# Triticum aestivum Uncharacterized protein (LOC123098555) [A0A3B6JLF7]

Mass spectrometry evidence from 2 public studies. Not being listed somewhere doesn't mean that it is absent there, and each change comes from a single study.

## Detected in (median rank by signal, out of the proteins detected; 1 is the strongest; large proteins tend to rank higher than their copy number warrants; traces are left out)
• wheat flour; no. 500 of 1900 (1 study)
• sourdough bread (microbial community with Triticum aestivum); no. 500 of 1800 (1 study)
• yeast bread (Triticum aestivum with Saccharomyces cerevisiae); no. 560 of 1400 (1 study)
• sourdough (microbial community with Triticum aestivum); no. 910 of 2500 (1 study)

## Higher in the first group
• leaves of hydroponically grown wheat seedlings (cultivar Leningradskaya 6); drought (20% PEG-6000, 8 days) vs control: 3.2x (n=3)